**PRPF18, Pre-mRNA-splicing factor 18, Homo sapiens**

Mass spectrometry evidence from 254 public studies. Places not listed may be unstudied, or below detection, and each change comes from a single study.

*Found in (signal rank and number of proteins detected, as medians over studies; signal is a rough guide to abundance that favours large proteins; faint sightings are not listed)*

- iPSC-derived dopaminergic neurons [#1100 of 8800 (1 study)]
- A549-ACE2 cells (Homo sapiens with Severe acute respiratory syndrome-related coronavirus) [#1200 of 5700 (1 study)]
- NCI-H1568 cells [#1600 of 7200 (1 study)]
- Hs 578T cells [#1600 of 5500 (1 study)]
- MO3.13 cells [#1000 of 2000 (1 study)]
- urothelial cells (Homo sapiens with BK polyomavirus) [#2000 of 7500 (1 study)]
- renal proximal tubular epithelial cells (Homo sapiens with BK polyomavirus) [#2100 of 7500 (1 study)]
- EBC-1 cells [#2100 of 7100 (1 study)]
- renal proximal tubular epithelial cells [#2100 of 7500 (1 study)]
- urothelial cells [#2100 of 7500 (1 study)]
- AMO-1 cells [#1300 of 2600 (1 study)]
- testis [#2100 of 5700 (1 study)]
- SK-N-BE(2)-C cells [#2100 of 4700 (1 study)]
- ovarian clear cell carcinoma cells [#2600 of 6100 (1 study)]
- T-ALL cells [#2800 of 7500 (1 study)]
- MCF7 and T47D cells [#2900 of 7400 (1 study)]
- AC16 cells (Homo sapiens with Severe acute respiratory syndrome coronavirus 2) [#2200 of 4400 (1 study)]
- NALM-6 cells [#3000 of 8100 (1 study)]
- MOLT-4 cells [#2700 of 6100 (1 study)]
- giant cell tumor of bone cells [#2900 of 7000 (1 study)]
- NCI-H929 cells [#3200 of 8500 (1 study)]
- CHME3 cells [#2100 of 3800 (1 study)]
- fibroblasts (Homo sapiens with Human betaherpesvirus 5) [#3000 of 6900 (1 study)]
- JJN-3 cells [#3300 of 8400 (1 study)]
- HFFF-TERT fibroblasts (Homo sapiens with human cytomegalovirus) [#3100 of 7300 (1 study)]
- Flp-In T-REx 293 cells [#3300 of 8300 (1 study)]
- Ramos cells [#3100 of 6800 (1 study)]
- embryonic stem cells [#3500 of 9000 (3 studies, 2800 to 4800)]
- neurons [#2900 of 5800 (1 study)]
- TEX cells [#3100 of 6800 (1 study)]
- SUM159PT cells [#3200 of 6800 (2 studies, 3100 to 3200)]
- SNU-C5 cells (Homo sapiens with Escherichia coli) [#3700 of 9100 (1 study)]
- LM2 cells [#3300 of 7400 (1 study)]
- SNU-C5 cells [#3500 of 8000 (1 study)]
- OCI-Ly1 cells [#3500 of 7900 (1 study)]
- KBM-7 cells [#3400 of 7500 (1 study)]
- cancer cell lines [#3300 of 6900 (2 studies, 2800 to 3800)]
- double-positive cells [#3000 of 5800 (1 study)]
- BeWo b30 cells [#2300 of 3400 (1 study)]
- HK-2 cells (Homo sapiens with Severe acute respiratory syndrome coronavirus 2) [#2600 of 4300 (1 study)]
- HaCaT cells (Homo sapiens with Human alphaherpesvirus 1) [#3100 of 5800 (1 study)]
- MAST109 cells [#3800 of 8700 (1 study)]
- hESC-derived organoids [#3400 of 7200 (1 study)]
- bone marrow mesenchymal stem cells [#3400 of 7100 (1 study)]
- osteosarcoma cells [#3400 of 7100 (1 study)]
- soleus muscle [#3100 of 5800 (1 study)]
- foreskin fibroblasts [#3900 of 9000 (1 study)]
- Calu-3 cells (Homo sapiens with Severe acute respiratory syndrome coronavirus 2) [#3600 of 7400 (1 study)]
- 1321N1 cells [#4300 of 11000 (1 study)]
- OVCAR-8 cells [#3400 of 6600 (1 study)]
- RKO cells [#3500 of 7100 (4 studies, 3100 to 3800)]
- iPSC-derived neuronal cells [#3700 of 7600 (1 study)]
- U937 cells [#3500 of 6800 (2 studies, 2500 to 4500)]
- MD55A3 cells [#3700 of 7700 (1 study)]
- cervical squamous cell carcinoma cells [#3400 of 6300 (1 study)]
- OPM-2 cells [#3800 of 8100 (1 study)]
- MM.1S cells [#3700 of 7600 (2 studies, 3200 to 4200)]
- SH-SY5Y cells [#3800 of 8000 (10 studies, middle half 3500 to 4600)]
- Jurkat cells [#3700 of 7500 (9 studies, middle half 3200 to 4100)]
- MDA-MB-231 cells [#3600 of 7100 (8 studies, middle half 3100 to 4600)]
- COR-L24 cells [#4000 of 8500 (1 study)]
- OV81.2 cells [#3700 of 7200 (1 study)]
- BLM cells [#3800 of 7700 (1 study)]
- KCNR cells [#4000 of 8700 (1 study)]
- induced pluripotent stem cells [#3800 of 7700 (6 studies, 2700 to 4900)]
- HFFF-TERT fibroblasts (Homo sapiens with Human betaherpesvirus 5) [#3600 of 7000 (2 studies, 3100 to 4200)]
- Merkel cell carcinoma xenograft tumor (Homo sapiens with Mus musculus) [#4500 of 11000 (1 study)]
- THP-1 cells [#3400 of 6100 (3 studies, 2500 to 4900)]
- neural progenitor cells [#3800 of 7300 (3 studies, 3700 to 5000)]
- HT-1080 cells [#4100 of 8500 (2 studies, 3000 to 5200)]
- iPSC-derived cardiac cells [#3700 of 6800 (1 study)]
- KYSE-270 cells [#4000 of 8300 (1 study)]
- induced neurons [#3700 of 7000 (2 studies, 3200 to 4200)]
- SEM cells [#4000 of 8100 (1 study)]
- HFFF-TERT fibroblasts (Homo sapiens with Vaccinia virus) [#3700 of 6900 (2 studies, 3600 to 3800)]
- 1BR3-hTERT cells [#3800 of 7400 (1 study)]
- Mast97 cells [#4200 of 8700 (1 study)]
- HFFF-TERT fibroblasts [#3700 of 6900 (2 studies, 3600 to 3800)]
- iPSC-derived neural cells [#4100 of 8300 (1 study)]
- osteoblasts [#3800 of 7100 (1 study)]
- U2OS cells [#3800 of 7200 (8 studies, middle half 3100 to 4500)]
- A375 cells [#4100 of 8000 (3 studies, 3500 to 4800)]
- LPS141 cells [#3700 of 6600 (1 study)]
- A549-ACE2 cells [#3600 of 6300 (1 study)]
- stem cell-derived islets [#3100 of 4700 (1 study)]
- SK-MEL-147 cells [#4100 of 8000 (1 study)]
- A549 cells [#4100 of 7900 (7 studies, 2500 to 6500)]
- MEL202 R625G-DEG cells [#4100 of 7900 (1 study)]
- glioblastoma cells [#3900 of 7200 (1 study)]
- HaCaT cells [#4200 of 8400 (3 studies, 2800 to 6100)]
- HFFF2 cells (Homo sapiens with Human betaherpesvirus 5) [#3800 of 6800 (1 study)]
- LS180 cells [#4800 of 11000 (1 study)]
- lymphoma cell lines [#4400 of 9100 (1 study)]
- K029A cells [#3700 of 6300 (1 study)]
- HEK293 cells [#4100 of 7700 (17 studies, middle half 3800 to 4700)]
- SK-N-SH cells (Homo sapiens with Severe acute respiratory syndrome coronavirus 2) [#3200 of 4600 (1 study)]
- kidney tubular epithelial cells [#4500 of 9200 (1 study)]
- hTERT RPE-1 cells [#4200 of 7800 (2 studies, 2500 to 5800)]
- HEK293T cells [#4000 of 7300 (16 studies, middle half 3100 to 4600)]
- ARPE-19 cells [#4300 of 8300 (1 study)]
- AML cells [#3900 of 6600 (1 study)]
- mobilized peripheral blood CD34+ cells [#4300 of 8300 (1 study)]
- KM12L4a cells [#3600 of 5600 (1 study)]
- K562 cells [#3900 of 6800 (6 studies, 2400 to 5000)]
- SU.86.86 cells [#4300 of 7900 (1 study)]
- Ishikawa cells [#4000 of 6800 (1 study)]
- GP2d cells [#3800 of 6200 (1 study)]
- leukemic stem/progenitor cells [#4300 of 7800 (1 study)]
- A549-ACE2 cells (Homo sapiens with Severe acute respiratory syndrome coronavirus 2) [#3900 of 6300 (1 study)]
- HCT116 cells [#4400 of 8100 (8 studies, middle half 3700 to 4800)]
- MDA-MB-231-LM2 cells [#3700 of 5600 (1 study)]
- NCI-H2030 cells [#3900 of 6200 (1 study)]
- fibroblasts (Homo sapiens with human cytomegalovirus) [#4000 of 6600 (1 study)]
- OV231 cells [#4200 of 7200 (1 study)]
- A431 cells [#4500 of 7900 (3 studies, 3000 to 4900)]
- HAP1 cells [#4200 of 7100 (6 studies, 2700 to 6400)]
- THP-1 macrophages [#4200 of 7100 (1 study)]
- MOLM-13 cells [#4100 of 6600 (2 studies, 2200 to 6000)]
- MCF-7 cells [#4300 of 7200 (13 studies, middle half 3400 to 4500)]
- medulloblastoma tumor [#4600 of 8300 (1 study)]
- A549 cells (Homo sapiens with Influenza A virus) [#4700 of 8600 (1 study)]
- SK-MEL-2 cells [#4200 of 6600 (1 study)]
- MIA PaCa-2 cells [#4400 of 7300 (2 studies, 3500 to 5300)]
- HMy2.C1R cells [#4600 of 7700 (1 study)]
- DU145 cells [#4000 of 6000 (1 study)]
- T-REx-293 cells [#4900 of 8900 (1 study)]
- LP-1 cells [#4700 of 8100 (1 study)]
- prostate cancer cells [#5100 of 9600 (1 study)]
- HFFF2 cells [#4300 of 6700 (1 study)]
- fibroblasts (Homo sapiens with Murine respirovirus) [#4500 of 7300 (1 study)]
- fibroblasts [#4500 of 7300 (3 studies, 3900 to 4500)]
- mesenchymal stem cells [#4200 of 6300 (1 study)]
- colorectal cancer organoids [#4200 of 6200 (1 study)]
- SK-N-BE(2) cells [#4400 of 6800 (2 studies, 3900 to 4800)]
- MDA-MB-468 cells [#5500 of 11000 (1 study)]
- EOL-1 cells [#4100 of 5900 (1 study)]
- medulloblastoma [#4700 of 7700 (2 studies, 4600 to 4800)]
- SW480 cells [#4800 of 7900 (3 studies, 4300 to 5200)]
- cultured breast cell line [#4500 of 6900 (1 study)]
- DLD-1 cells [#5200 of 9300 (2 studies, 4600 to 5800)]
- THP-1 macrophages (Homo sapiens with Vaccinia virus) [#4600 of 7200 (1 study)]
- peripheral blood mononuclear cells [#4300 of 6300 (3 studies, 3800 to 4400)]
- iPSC-derived cardiomyocytes [#5600 of 11000 (1 study)]
- CD34+ hematopoietic stem/progenitor cells [#4500 of 7000 (1 study)]
- Huh7 cells [#5100 of 9000 (4 studies, 4300 to 6100)]
- NCI-H1975 cells [#4800 of 7900 (1 study)]
- colon cancer cells [#4200 of 6100 (1 study)]
- HT-29 cells [#5200 of 9100 (3 studies, 2900 to 6300)]
- GAMG cells [#4700 of 7400 (1 study)]
- HUVEC [#4900 of 7900 (2 studies, 3800 to 6000)]
- Huh7 cells (Homo sapiens with SARS coronavirus) [#4400 of 6500 (1 study)]
- PC-3 cells [#4600 of 7000 (2 studies, 4200 to 4900)]
- U1 cells (Homo sapiens with Human immunodeficiency virus 1) [#4400 of 6400 (1 study)]
- DAOY cells [#4600 of 7000 (1 study)]
- KM12C cells [#4600 of 6800 (1 study)]
- CD4+ T cells [#4900 of 7700 (2 studies, 4800 to 5000)]
- A549-hACE2 cells (Homo sapiens with Severe acute respiratory syndrome coronavirus 2) [#4500 of 6700 (1 study)]
- SK-MEL-28 cells [#5800 of 11000 (1 study)]
- A549-hACE2 cells [#4600 of 6700 (1 study)]
- PANC-1 cells [#5200 of 8500 (2 studies, 5100 to 5200)]
- SW620 cells [#4800 of 7300 (2 studies, 4500 to 5200)]
- AsPC-1 cells [#4600 of 6700 (1 study)]
- U-87 MG cells [#5000 of 7900 (2 studies, 4400 to 5500)]
- cerebral organoids [#5000 of 7800 (1 study)]
- 22Rv1 cells [#4900 of 7300 (1 study)]
- TT cells [#5200 of 8100 (1 study)]
- neural stem cells [#5300 of 8400 (2 studies, 4600 to 6000)]
- HepG2 cells [#5100 of 7800 (3 studies, 4400 to 5200)]
- gastric cancer cell lines [#5100 of 7500 (1 study)]
- lentoid bodies [#5500 of 8700 (1 study)]
- embryoid bodies [#5000 of 7200 (1 study)]
- lung [#5900 of 9800 (2 studies, 5200 to 6600)]
- OVCAR-3 cells [#5600 of 8700 (2 studies, 4500 to 6700)]
- cultured cancer cells [#5500 of 8300 (1 study)]
- trophectoderm-like cells [#5700 of 8600 (1 study)]
- colorectal tumor [#6400 of 10000 (1 study)]
- NCI-H660 cells [#6200 of 9500 (1 study)]

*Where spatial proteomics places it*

- nucleus [U2OS cells, NCI-H1568 cells, NCI-H1975 cells, NCI-H2009 cells, NCI-H727 cells, Flp-In 293 cells]

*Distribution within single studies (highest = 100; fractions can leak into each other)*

- HCC1187 cells 100, HCC70 cells 71, HCC1569 cells 65, MCF7 cells 62, down to SK-BR-3 cells 42
- HT-29 cells 100, RKO cells 95, induced pluripotent stem cells 49
- COR-L24 cells 100, KYSE-270 cells 84, SU.86.86 cells 76, TT cells 43
- Jurkat cells 100, SK-N-AS cells 88, HEK293T cells 82, CAL-33 cells 47
- BLM cells 100, LPS141 cells 91, SK-MEL-147 cells 85, Jurkat cells 83, down to K562 cells 43
- fractions of neural stem cells: nucleus 100, whole 44, cytosol 32

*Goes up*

- primary B cells isolated from human peripheral blood and cultured; EBV infection (2 days) vs uninfected: 1.4-fold (n=3)
- primary B cells isolated from human peripheral blood and cultured; EBV infection (4 days) vs uninfected: 1.3-fold (n=3)
- brain microvessels isolated from post-mortem human cortex; development group (neonates and infants) vs children and adults: 17-fold (n=10)
- human HEK293T cells; chronic heat stress 39 °C for 1 day vs 37 °C, wild type: 1.6-fold (n=3)
- human HEK293T cells; chronic heat stress 39 °C for 4 days vs 37 °C, wild type: 1.6-fold (n=3)
- human HFFF-TERT fibroblasts; MG132 (from 2 h after infection) vs no MG132, in vaccinia virus infection at 12 h: 1.4-fold (n=3)
- human MCF-7 breast cancer cells; FGF2 (24 h) vs control: 1.5-fold (n=3)
- human induced pluripotent stem cell-derived retinal pigment epithelium monolayers; 48 h after enzymatic dissociation vs undissociated monolayer: 1.8-fold (n=3)

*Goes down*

- human 1BR3-hTERT immortalized fibroblasts; 6 Gy irradiation (48 h) vs untreated, in PBRM1 knockout cells: 1.5-fold (n=2)
- BRAF-inhibitor-resistant human A375R melanoma cells selected with PLX4032; CR-1-31-B (10 nM, 36 h) vs DMSO: 1.6-fold (n=4)
- 10-week cortical organoids differentiated from human induced pluripotent stem cells vs human induced pluripotent stem cells (UCLiOO017-A-1 line); cortical organoids (IDMA medium) vs undifferentiated iPSCs: 2.4-fold (n=3)
- cultured human cells; STM METTL3 inhibitor vs DMSO: 1.3-fold (n=4)
- human HCCLM3 hepatocellular carcinoma cells; TGFB1 (10 ng/mL, 48 h) vs untreated: quantified only in untreated (n=3)
- human HT-1080 fibrosarcoma cells; RSL3 vs vehicle (DMSO): 1.3-fold (n=3)
- proliferative early-passage human IMR90 lung fibroblasts; Inflachromene (5 days) vs untreated: 1.5-fold (n=3)
- proliferative early-passage human IMR90 lung fibroblasts; hydrogen peroxide (2 h, lysed 24 h later) vs untreated: 1.5-fold (n=3)
- induced hepatocytes differentiated from human iPSCs in culture vs human induced pluripotent stem cells; induced hepatocytes vs iPSCs, both control: 2.3-fold (n=5)
- H9 human embryonic stem cells differentiating into induced neurons by NGN2 induction; day 6 vs day 0 of neuronal differentiation: 1.3-fold (n=2)
- human iPSC-derived cells carrying doxycycline-inducible NGN2, cultured feeder-free; day 14 of neuronal induction vs undifferentiated iPSCs: 1.5-fold (n=3)
- human Ff-I01 iPSCs differentiated into hepatocyte-like cells in 2D culture; day 13 of differentiation vs day 0 iPSCs: 1.4-fold (n=3)
- human Ff-I01 iPSCs differentiated into hepatocyte-like cells in 2D culture; day 17 of differentiation vs day 0 iPSCs: 1.6-fold (n=2)
- human Ff-I01 iPSCs differentiated into hepatocyte-like cells in 2D culture; day 21 of differentiation vs day 0 iPSCs: 1.8-fold (n=3)
- human LNCaP prostate cancer cells vs human RWPE-1 benign prostate epithelial cells; LNCaP prostate cancer cells vs benign RWPE-1 cells, both in MEM: 1.5-fold (n=3)
- human LNCaP cells; compound T (48 h) vs DMSO: 1.9-fold (n=3)
- human MCF7 breast cancer cells; long-term estrogen-deprived (LTED) vs parental, both serum-starved and unstimulated: 1.6-fold (n=3)
- human MCF7 breast cancer cells; long-term estrogen-deprived (LTED) cells in their own estrogen-free medium vs parental cells in normal medium: 1.6-fold (n=3)
- human MCF7 breast cancer cells; long-term estrogen deprivation vs parental regular medium: 1.9-fold (n=3)
- human MDA-MB-231 breast cancer cells; palbociclib (7 days) vs DMSO, in serum-containing medium: 2.1-fold (n=2)
- human MDA-MB-231 breast cancer cells; palbociclib (7 days) vs DMSO, serum-free medium for the last 24 h: 1.8-fold (n=3)
- human high-grade serous ovarian cancer cells; MEK inhibitor (72 h) vs DMSO: quantified only in DMSO (n=3)
- human PANC-1 pancreatic carcinoma cells; vvDD-IL2 vaccinia virus infection vs mock: 1.3-fold (n=4)
- human PC3 prostate cancer cells vs human RWPE-1 benign prostate epithelial cells; PC3 prostate cancer cells vs benign RWPE-1 cells, both in MEM: 1.6-fold (n=3)
- human ReNcell neural stem cells differentiated into neurons; day 3 vs day 0 of neuronal induction, 2D culture: 1.5-fold (n=2)
- human ReNcell neural stem cells differentiated into neurons; day 8 vs day 0 of neuronal induction, 2D culture: 1.9-fold (n=2)
- human ReNcell neural stem cells differentiated into neurons; day 18 vs day 0 of neuronal induction, 2D culture: 1.6-fold (n=2)
- human ReNcell neural stem cells differentiated into neurons; day 3 vs day 0 of neuronal induction, 3D culture: 1.4-fold (n=2); this study has 2 more such comparisons
- human SH-SY5Y neuroblastoma cells; differentiation for 10 days vs undifferentiated, wild type: 1.6-fold (n=3)
- human U937 promonocytic cells; DON plus prostratin vs untreated: 1.3-fold (n=3)

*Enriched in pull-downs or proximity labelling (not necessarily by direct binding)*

- BioID streptavidin pull-downs of BirA*-ARGLU1 from human Flp-In T-REx 293 cells vs streptavidin pull-downs of BirA* control from human Flp-In T-REx 293 cells; BirA*-ARGLU1 pull-down vs BirA* alone, both vehicle-treated: quantified only in ARGLU1 vehicle (n=2)
- biotinylated DNA pull-downs from nuclear extracts of human glioblastoma stem cells; IQGAP3 promoter region 1 DNA pull-down vs control pull-down: 9.1-fold (n=2)
- biotinylated DNA pull-downs from nuclear extracts of human glioblastoma stem cells; IQGAP3 promoter region 2 DNA pull-down vs control pull-down: 8.6-fold (n=2)
- streptavidin pull-downs of biotinylated proteins from human HEK293 Flp-In T-REx cells expressing FLAG-TurboID constructs; full-length RNPS1-TurboID vs NLS-TurboID control: quantified only in RNPS1 full-length (n=4)
- streptavidin pull-downs of biotinylated proteins from human HEK293 Flp-In T-REx cells expressing FLAG-TurboID constructs; RNPS1 C-terminal deletion-TurboID vs NLS-TurboID control: quantified only in RNPS1 DelC (n=4)
- streptavidin pull-downs of biotinylated proteins from human MRC-5/hTERT lung fibroblasts expressing TurboID fusions; IRF9-TurboID vs TurboID-GFP, both with IFN-α2 for 20 min: 56-fold (n=3)
- streptavidin pull-downs from human U2OS cell lines stably expressing TurboID constructs; TurboID-PML wild type vs TurboID alone: quantified only in PML WT (n=3)
- streptavidin pull-downs from human U2OS cell lines stably expressing TurboID constructs; TurboID-PML 3MAS mutant vs TurboID alone: quantified only in PML 3MAS (n=3)
- streptavidin pull-downs from human U2OS Flp-In T-REx cells expressing TurboID fusions, induced with tetracycline for 24 h; TurboID-Δ133p53α pull-down vs TurboID alone: quantified only in Δ133p53α (n=3)
- streptavidin pull-downs from human U2OS Flp-In T-REx cells expressing TurboID fusions, induced with tetracycline for 24 h; TurboID-Δ133p53β pull-down vs TurboID alone: quantified only in Δ133p53β (n=3)
- streptavidin pull-downs from human U2OS Flp-In T-REx cells expressing TurboID fusions, induced with tetracycline for 24 h; TurboID-Δ40p53α pull-down vs TurboID alone: quantified only in Δ40p53α (n=3)

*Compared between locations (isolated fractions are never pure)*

- Homo sapiens CD4+ T cells; nucleus vs cytosol, resting cells: 1.5-fold higher (n=3)
- Homo sapiens HEK293F cells; nuclear fraction vs cytoplasmic fraction: 3.2-fold higher (n=4)
- Homo sapiens; HT-29 cells vs iPSCs: 2.1-fold higher (n=3)
- human neural stem cells; nucleus vs whole cell input: 2.3-fold higher (n=4)
- human neural stem cells; nucleus vs cytosol: 3.1-fold higher (n=4)
- Homo sapiens; hSYN1::dTomato+ neurons vs SOX2::EGFP+ progenitors at day 40: 1.6-fold higher (n=3)
- Homo sapiens; RKO cells vs iPSCs: 1.9-fold higher (n=3)